Title: Caenorhabditis elegans pdxk-1, Putative pyridoxal kinase

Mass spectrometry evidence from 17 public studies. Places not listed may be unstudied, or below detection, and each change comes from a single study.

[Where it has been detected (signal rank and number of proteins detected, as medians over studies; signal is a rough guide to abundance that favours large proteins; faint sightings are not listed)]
  gravid adult  #1600 of 3400 (1 study)
  embryo  #1300 of 1900 (1 study)
  young adult  #2500 of 4900 (1 study)
  L4 larva  #2900 of 6000 (1 study)
  whole body  #3000 of 5200 (4 studies, 2600 to 4100)
  whole animal  #3000 of 4700 (4 studies, 1400 to 3400)
  whole organism  #3200 of 5100 (3 studies, 2400 to 3300)

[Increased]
  adult day 10 vs adult day 1 — single whole adult Caenorhabditis elegans worms — 1.6-fold (n=10)
  cisplatin (300 ug/ml, 6 h) vs untreated — 1-day-old adult Caenorhabditis elegans wild-type worms — 1.4-fold (n=4)